## Supermeres compared with extracellular vesicles from human DiFi colorectal cancer cells in 2D culture (1 to 251 of 1005)

The serum-free conditioned medium of DiFi colorectal cancer cells grown on plates was fractionated by successive ultracentrifugation steps. Supermeres, the smallest non-vesicular nanoparticles, are compared here with the extracellular vesicle pellet.

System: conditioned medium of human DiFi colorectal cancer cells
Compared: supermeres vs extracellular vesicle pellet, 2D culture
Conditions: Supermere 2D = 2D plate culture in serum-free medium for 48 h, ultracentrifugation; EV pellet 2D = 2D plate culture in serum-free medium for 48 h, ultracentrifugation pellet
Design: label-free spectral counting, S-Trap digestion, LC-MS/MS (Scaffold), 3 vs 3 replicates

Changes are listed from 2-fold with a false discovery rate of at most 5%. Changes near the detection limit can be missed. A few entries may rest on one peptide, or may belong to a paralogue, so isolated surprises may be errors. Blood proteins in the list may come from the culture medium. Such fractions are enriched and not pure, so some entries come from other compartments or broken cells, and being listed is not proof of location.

Of 2883 proteins tested, 438 were higher and 567 lower in “Supermere 2D” than in “EV pellet 2D”.

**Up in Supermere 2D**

| Gene | Protein | Fold change | Same direction in |
| --- | --- | --- | --- |
| NUMA1 | Nuclear mitotic apparatus protein 1 | 73-fold | 3/3 |
| CLSTN1 | Calsyntenin-1 | 58-fold | 3/3 |
| GSR | Glutathione reductase, mitochondrial | 34-fold | 3/3 |
| MDH1 | Malate dehydrogenase, cytoplasmic | 32-fold | 3/3 |
| TPR | Nucleoprotein TPR | 32-fold | 3/3 |
| CST3 | Cystatin-C | 30-fold | 3/3 |
| LMNB1 | Lamin-B1 | 29-fold | 3/3 |
| GDI1 | Rab GDP dissociation inhibitor alpha | 27-fold | 3/3 |
| AIFM1 | Apoptosis-inducing factor 1, mitochondrial | 27-fold | 3/3 |
| LMAN2 | Vesicular integral-membrane protein VIP36 | 26-fold | 3/3 |
| APLP2 | Amyloid beta precursor like protein 2 | 25-fold | 3/3 |
| ECM1 | Extracellular matrix protein 1 | 25-fold | 3/3 |
| RRBP1 | Ribosome-binding protein 1 | 25-fold | 3/3 |
| CLSTN2 | Calsyntenin-2 | 24-fold | 3/3 |
| SET | Protein SET | 23-fold | 3/3 |
| LGMN | Legumain | 23-fold | 3/3 |
| APP | Amyloid-beta precursor protein | 23-fold | 3/3 |
| DPP7 | Dipeptidyl peptidase 2 | 23-fold | 3/3 |
| STAG1 | Cohesin subunit SA-1 | 22-fold | 3/3 |
| NCL | Nucleolin | 21-fold | 3/3 |
| GCLC | Glutamate--cysteine ligase catalytic subunit | 21-fold | 3/3 |
| ERO1A | ERO1-like protein alpha | 20-fold | 3/3 |
| CTSZ | Cathepsin Z | 20-fold | 3/3 |
| ILF3 | Interleukin enhancer-binding factor 3 | 19-fold | 3/3 |
| GDA | Guanine deaminase | 19-fold | 3/3 |
| CARS1 | Cysteine--tRNA ligase, cytoplasmic | 19-fold | 3/3 |
| HDGF | Hepatoma-derived growth factor | 18-fold | 3/3 |
| PNP | Purine nucleoside phosphorylase | 18-fold | 3/3 |
| ASL | Argininosuccinate lyase | 16-fold | 3/3 |
| PPIB | Peptidyl-prolyl cis-trans isomerase B | 15-fold | 3/3 |
| NUCB1 | Nucleobindin-1 | 15-fold | 3/3 |
| NRP2 | Neuropilin-2 | 15-fold | 3/3 |
| RNH1 | Ribonuclease inhibitor | 14-fold | 3/3 |
| CALR | Calreticulin | 14-fold | 3/3 |
| HEXA | Beta-hexosaminidase subunit alpha | 14-fold | 3/3 |
| PARK7 | Parkinson disease protein 7 | 14-fold | 3/3 |
| LTBP1 | Latent-transforming growth factor beta-binding protein 1 | 14-fold | 3/3 |
| PLCB3 | 1-phosphatidylinositol 4,5-bisphosphate phosphodiesterase beta-3 | 13-fold | 3/3 |
| CTSV | Cathepsin L2 | 13-fold | 3/3 |
| EXT1 | Exostosin-1 | 13-fold | 3/3 |
| SELENBP1 | Methanethiol oxidase | 13-fold | 3/3 |
| NPEPL1 | Probable aminopeptidase NPEPL1 | 13-fold | 3/3 |
| TPM4 | Tropomyosin alpha-4 chain | 13-fold | 3/3 |
| STRBP | Spermatid perinuclear RNA-binding protein | 13-fold | 3/3 |
| PDIA3 | Protein disulfide-isomerase A3 | 12-fold | 3/3 |
| GALNT4 | Polypeptide N-acetylgalactosaminyltransferase 4 | 12-fold | 3/3 |
| GRN | Progranulin | 12-fold | 3/3 |
| GGCT | Gamma-glutamylcyclotransferase | 12-fold | 3/3 |
| SEMA3C | Semaphorin-3C | 11-fold | 3/3 |
| EXT2 | Exostosin-2 | 11-fold | 3/3 |
| HMGB1 | High mobility group protein B1 | 11-fold | 3/3 |
| HK1 | Hexokinase-1 | 11-fold | 3/3 |
| VCL | Vinculin | 11-fold | 3/3 |
| CAPRIN1 | Caprin-1 | 11-fold | 3/3 |
| GSN | Gelsolin | 11-fold | 3/3 |
| STAG2 | Cohesin subunit SA-2 | 11-fold | 3/3 |
| DPP3 | Dipeptidyl peptidase 3 | 10-fold | 3/3 |
| NHLRC3 | NHL repeat-containing protein 3 | 10-fold | 3/3 |
| SETD3 | Actin-histidine N-methyltransferase | 10-fold | 3/3 |
| ALDOC | Fructose-bisphosphate aldolase C | 10-fold | 3/3 |
| NME2 | Nucleoside diphosphate kinase B | 9.7-fold | 3/3 |
| OSBP | Oxysterol-binding protein 1 | 9.7-fold | 3/3 |
| ACAA2 | 3-ketoacyl-CoA thiolase, mitochondrial | 9.7-fold | 3/3 |

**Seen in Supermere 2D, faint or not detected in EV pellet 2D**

| Symbol | Protein name | Replicates detected |
| --- | --- | --- |
| PDIA4 | Protein disulfide-isomerase A4 | 3/3 |
| CLSTN3 | Calsyntenin-3 | 3/3 |
| GOT2 | Aspartate aminotransferase, mitochondrial | 3/3 |
| TXNRD1 | Thioredoxin reductase 1, cytoplasmic | 3/3 |
| ENO2 | Gamma-enolase | 3/3 |
| PSAP | Prosaposin | 3/3 |
| LTA4H | Leukotriene A-4 hydrolase | 3/3 |
| GOT1 | Aspartate aminotransferase, cytoplasmic | 3/3 |
| EEA1 | Early endosome antigen 1 | 3/3 |
| PEPD | Xaa-Pro dipeptidase | 3/3 |
| PLTP | Phospholipid transfer protein | 3/3 |
| PSAT1 | Phosphoserine aminotransferase | 3/3 |
| KTN1 | Kinectin | 3/3 |
| GSS | Glutathione synthetase | 3/3 |
| CTSS | Cathepsin S | 3/3 |
| NAA25 | N-alpha-acetyltransferase 25, NatB auxiliary subunit | 3/3 |
| PGM2 | Phosphopentomutase | 3/3 |
| SERPINI1 | Neuroserpin | 3/3 |
| FBP1 | Fructose-1,6-bisphosphatase 1 | 3/3 |
| B4GAT1 | Beta-1,4-glucuronyltransferase 1 | 3/3 |
| DLD | Dihydrolipoyl dehydrogenase, mitochondrial | 3/3 |
| ANP32A | Acidic leucine-rich nuclear phosphoprotein 32 family member A | 3/3 |
| PRKCSH | Glucosidase 2 subunit beta | 3/3 |
| TCN1 | Transcobalamin-1 | 3/3 |
| MINPP1 | Multiple inositol polyphosphate phosphatase 1 | 3/3 |
| AZGP1 | Zinc-alpha-2-glycoprotein | 3/3 |
| SGSH | N-sulphoglucosamine sulphohydrolase | 3/3 |
| HARS1 | Histidine--tRNA ligase, cytoplasmic | 3/3 |
| EML2 | Echinoderm microtubule-associated protein-like 2 | 3/3 |
| SEMA4D | Semaphorin-4D | 3/3 |
| SEMA4B | Semaphorin-4B | 3/3 |
| CTSB | Cathepsin B | 3/3 |
| ERP29 | Endoplasmic reticulum resident protein 29 | 3/3 |
| HSPE1 | 10 kDa heat shock protein, mitochondrial | 3/3 |
| GNPDA1 | Glucosamine-6-phosphate deaminase 1 | 3/3 |
| NRDC | Nardilysin | 3/3 |
| AMACR | Alpha-methylacyl-CoA racemase | 3/3 |
| FUCA1 | Tissue alpha-L-fucosidase | 3/3 |
| NUDT5 | ADP-sugar pyrophosphatase | 3/3 |
| ECH1 | Delta(3,5)-Delta(2,4)-dienoyl-CoA isomerase, mitochondrial | 3/3 |
| FH | Fumarate hydratase, mitochondrial | 3/3 |
| GNS | N-acetylglucosamine-6-sulfatase | 3/3 |
| KLK6 | Kallikrein-6 | 3/3 |
| GLOD4 | Glyoxalase domain-containing protein 4 | 3/3 |
| HMGB2 | High mobility group protein B2 | 3/3 |
| SOD1 | Superoxide dismutase [Cu-Zn] | 3/3 |
| C1QBP | Complement component 1 Q subcomponent-binding protein, mitochondrial | 3/3 |
| PTK7 | Inactive tyrosine-protein kinase 7 | 3/3 |
| ARSA | Arylsulfatase A | 3/3 |
| RNASET2 | Ribonuclease T2 | 3/3 |
| DDX42 | ATP-dependent RNA helicase DDX42 | 3/3 |
| PRDX3 | Thioredoxin-dependent peroxide reductase, mitochondrial | 3/3 |
| PTPA | Serine/threonine-protein phosphatase 2A activator | 3/3 |
| LMNB2 | Lamin-B2 | 3/3 |
| PLBD2 | Putative phospholipase B-like 2 | 3/3 |
| GALNS | N-acetylgalactosamine-6-sulfatase | 3/3 |
| PPM1G | Protein phosphatase 1G | 3/3 |
| ANP32B | Acidic leucine-rich nuclear phosphoprotein 32 family member B | 3/3 |
| ATRN | Attractin | 3/3 |
| PAM | Peptidyl-glycine alpha-amidating monooxygenase | 3/3 |
| SEMA4G | Semaphorin-4G | 3/3 |
| SIAE | Sialate O-acetylesterase | 3/3 |

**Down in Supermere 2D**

| Gene | Description | Fold change | Same direction in |
| --- | --- | --- | --- |
| MVP | Major vault protein | 200-fold | 3/3 |
| ITGA6 | Integrin alpha-6 | 48-fold | 3/3 |
| PFKL | ATP-dependent 6-phosphofructokinase, liver type | 43-fold | 3/3 |
| MCM5 | DNA replication licensing factor MCM5 | 39-fold | 3/3 |
| PSMC2 | 26S proteasome regulatory subunit 7 | 37-fold | 3/3 |
| MARS1 | Methionine--tRNA ligase, cytoplasmic | 34-fold | 3/3 |
| RUVBL1 | RuvB-like 1 | 32-fold | 3/3 |
| ITGB4 | Integrin beta-4 | 30-fold | 3/3 |
| DYNC1H1 | Cytoplasmic dynein 1 heavy chain 1 | 30-fold | 3/3 |
| FERMT1 | Fermitin family homolog 1 | 27-fold | 3/3 |
| DIS3 | Exosome complex exonuclease RRP44 | 26-fold | 3/3 |
| IGSF8 | Immunoglobulin superfamily member 8 | 25-fold | 3/3 |
| MME | Neprilysin | 24-fold | 3/3 |
| YES1 | Tyrosine-protein kinase Yes | 22-fold | 3/3 |
| PKP2 | Plakophilin-2 | 22-fold | 3/3 |
| TRMT6 | tRNA (adenine(58)-N(1))-methyltransferase non-catalytic subunit TRM6 | 22-fold | 3/3 |
| GPX2 | Glutathione peroxidase 2 | 21-fold | 3/3 |
| RPL3 | Large ribosomal subunit protein uL3 | 21-fold | 3/3 |
| HYOU1 | Hypoxia up-regulated protein 1 | 20-fold | 3/3 |
| GRB2 | Growth factor receptor-bound protein 2 | 20-fold | 3/3 |
| RPL7 | Large ribosomal subunit protein uL30 | 20-fold | 3/3 |
| EHD1 | EH domain-containing protein 1 | 20-fold | 3/3 |
| CAD | Multifunctional protein CAD | 19-fold | 3/3 |
| APRT | Adenine phosphoribosyltransferase | 19-fold | 3/3 |
| MCM2 | DNA replication licensing factor MCM2 | 19-fold | 3/3 |
| PSMD3 | 26S proteasome non-ATPase regulatory subunit 3 | 19-fold | 3/3 |
| PSMA1 | Proteasome subunit alpha type-1 | 18-fold | 3/3 |
| NCKAP1 | Nck-associated protein 1 | 18-fold | 3/3 |
| TTLL12 | Tubulin--tyrosine ligase-like protein 12 | 17-fold | 3/3 |
| PSMB2 | Proteasome subunit beta type-2 | 17-fold | 3/3 |
| GNE | Bifunctional UDP-N-acetylglucosamine 2-epimerase/N-acetylmannosamine kinase | 17-fold | 3/3 |
| NOP58 | Nucleolar protein 58 | 17-fold | 3/3 |
| PSME4 | Proteasome activator complex subunit 4 | 17-fold | 3/3 |
| VPS4B | Vacuolar protein sorting-associated protein 4B | 17-fold | 3/3 |
| H1-4 | Histone H1.4 | 16-fold | 3/3 |
| PSMD13 | 26S proteasome non-ATPase regulatory subunit 13 | 15-fold | 3/3 |
| ARF5 | ADP-ribosylation factor 5 | 15-fold | 3/3 |
| RPS6KA3 | Ribosomal protein S6 kinase alpha-3 | 15-fold | 3/3 |
| PRPF4 | U4/U6 small nuclear ribonucleoprotein Prp4 | 15-fold | 3/3 |
| CLUH | Clustered mitochondria protein homolog | 14-fold | 3/3 |
| MCM3 | DNA replication licensing factor MCM3 | 14-fold | 3/3 |
| RPS16 | Small ribosomal subunit protein uS9 | 14-fold | 3/3 |
| PSMB1 | Proteasome subunit beta type-1 | 14-fold | 3/3 |
| IST1 | IST1 homolog | 14-fold | 3/3 |
| H1-5 | Histone H1.5 | 14-fold | 3/3 |
| MUC13 | Mucin-13 | 13-fold | 3/3 |
| DPEP1 | Dipeptidase 1 | 13-fold | 3/3 |
| PKP3 | Plakophilin-3 | 13-fold | 3/3 |
| CPNE3 | Copine-3 | 13-fold | 3/3 |
| CYFIP1 | Cytoplasmic FMR1-interacting protein 1 | 12-fold | 3/3 |
| LIPG | Endothelial lipase | 12-fold | 3/3 |
| RPS3A | Small ribosomal subunit protein eS1 | 12-fold | 3/3 |
| RPS11 | Small ribosomal subunit protein uS17 | 12-fold | 3/3 |
| RHOC | Rho-related GTP-binding protein RhoC | 12-fold | 3/3 |
| HTATIP2 | Protein HTATIP2 | 11-fold | 3/3 |
| RAB1B | Ras-related protein Rab-1B | 11-fold | 3/3 |
| RPS27A | Ubiquitin-ribosomal protein eS31 fusion protein | 11-fold | 3/3 |
| GPA33 | Cell surface A33 antigen | 11-fold | 3/3 |
| UBR4 | E3 ubiquitin-protein ligase UBR4 | 11-fold | 3/3 |
| SF3B1 | Splicing factor 3B subunit 1 | 11-fold | 3/3 |
| RECQL | ATP-dependent DNA helicase Q1 | 11-fold | 3/3 |
| PSMD6 | 26S proteasome non-ATPase regulatory subunit 6 | 11-fold | 3/3 |
| RPS2 | Small ribosomal subunit protein uS5 | 11-fold | 3/3 |

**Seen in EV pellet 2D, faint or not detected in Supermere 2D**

| Symbol | Protein | Replicates detected |
| --- | --- | --- |
| PRKDC | DNA-dependent protein kinase catalytic subunit | 3/3 |
| TUBB3 | Tubulin beta-3 chain | 3/3 |
| SDCBP | Syntenin-1 | 3/3 |
| ITGB1 | Integrin beta-1 | 3/3 |
| ATP1A1 | Sodium/potassium-transporting ATPase subunit alpha-1 | 3/3 |
| PTGFRN | Prostaglandin F2 receptor negative regulator | 3/3 |
| CD81 | CD81 antigen | 3/3 |
| PROM1 | Prominin-1 | 3/3 |
| USP9X | Ubiquitin carboxyl-terminal hydrolase 9X | 3/3 |
| GCN1 | Stalled ribosome sensor GCN1 | 3/3 |
| SLC12A2 | Solute carrier family 12 member 2 | 3/3 |
| RUVBL2 | RuvB-like 2 | 3/3 |
| ITGAV | Integrin alpha-V | 3/3 |
| DIP2B | Disco-interacting protein 2 homolog B | 3/3 |
| ITGA2 | Integrin alpha-2 | 3/3 |
| NT5E | 5'-nucleotidase | 3/3 |
| CD9 | CD9 antigen | 3/3 |
| SLC1A5 | Neutral amino acid transporter B(0) | 3/3 |
| ARRDC1 | Arrestin domain-containing protein 1 | 3/3 |
| PDS5B | Sister chromatid cohesion protein PDS5 homolog B | 3/3 |
| PPP1CC | Serine/threonine-protein phosphatase PP1-gamma catalytic subunit | 3/3 |
| MCM7 | DNA replication licensing factor MCM7 | 3/3 |
| LARS1 | Leucine--tRNA ligase, cytoplasmic | 3/3 |
| PARP4 | Protein mono-ADP-ribosyltransferase PARP4 | 3/3 |
| RPS4X | Small ribosomal subunit protein eS4, X isoform | 3/3 |
| SLC44A1 | Choline transporter-like protein 1 | 3/3 |
| PSMC5 | 26S proteasome regulatory subunit 8 | 3/3 |
| ALDH16A1 | Aldehyde dehydrogenase family 16 member A1 | 3/3 |
| CAPN5 | Calpain-5 | 3/3 |
| PSMD12 | 26S proteasome non-ATPase regulatory subunit 12 | 3/3 |
| SLC1A4 | Neutral amino acid transporter A | 3/3 |
| PRSS23 | Serine protease 23 | 3/3 |
| PSMC1 | 26S proteasome regulatory subunit 4 | 3/3 |
| MYO1B | Unconventional myosin-Ib | 3/3 |
| RPL4 | Large ribosomal subunit protein uL4 | 3/3 |
| PSMC4 | 26S proteasome regulatory subunit 6B | 3/3 |
| CPSF1 | Cleavage and polyadenylation specificity factor subunit 1 | 3/3 |
| FARSA | Phenylalanine--tRNA ligase alpha subunit | 3/3 |
| NUP205 | Nuclear pore complex protein Nup205 | 3/3 |
| RPL7A | Large ribosomal subunit protein eL8 | 3/3 |
| XPO7 | Exportin-7 | 3/3 |
| NOP56 | Nucleolar protein 56 | 3/3 |
| TSPAN8 | Tetraspanin-8 | 3/3 |
| ITGB5 | Integrin beta-5 | 3/3 |
| DPP4 | Dipeptidyl peptidase 4 | 3/3 |
| TSPAN6 | Tetraspanin-6 | 3/3 |
| GNB2 | Guanine nucleotide-binding protein G(I)/G(S)/G(T) subunit beta-2 | 3/3 |
| ADGRE5 | Adhesion G protein-coupled receptor E5 | 3/3 |
| PSMD11 | 26S proteasome non-ATPase regulatory subunit 11 | 3/3 |
| TSG101 | Tumor susceptibility gene 101 protein | 3/3 |
| SLC16A1 | Monocarboxylate transporter 1 | 3/3 |
| PSMD14 | 26S proteasome non-ATPase regulatory subunit 14 | 3/3 |
| TRRAP | Transformation/transcription domain-associated protein | 3/3 |
| BSG | Basigin | 3/3 |
| NUP160 | Nuclear pore complex protein Nup160 | 3/3 |
| RPL10 | Large ribosomal subunit protein uL16 | 3/3 |
| LRP5 | Low-density lipoprotein receptor-related protein 5 | 3/3 |
| TUBG1 | Tubulin gamma-1 chain | 3/3 |
| RAB5C | Ras-related protein Rab-5C | 3/3 |
| POLR2A | DNA-directed RNA polymerase II subunit RPB1 | 3/3 |
| GYS1 | Glycogen [starch] synthase, muscle | 3/3 |
| TOP2B | DNA topoisomerase 2-beta | 3/3 |
| MYO1D | Unconventional myosin-Id | 3/3 |

Classic small-vesicle proteins were not detected in supermeres, including syntenin-1, CD81, PTGFRN, prominin-1 and integrin beta-1. Major vault protein, ribosomal and proteasomal proteins are also much lower there. Supermeres carry more secreted and lysosomal proteins such as cystatin-C, legumain, cathepsin Z and prosaposin, along with APP, APLP2 and the calsyntenins.